# Arabidopsis thaliana LIM domain-containing protein WLIM2a (WLIN2A) [O04193]

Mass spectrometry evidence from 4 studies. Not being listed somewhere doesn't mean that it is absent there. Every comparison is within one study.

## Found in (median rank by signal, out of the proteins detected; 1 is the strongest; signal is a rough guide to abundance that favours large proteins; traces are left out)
- root | #3100 of 6200 (2 studies, 2400 to 3800)
- whole plant | #4500 of 10000 (1 study)
- seedling | #4000 of 6800 (1 study)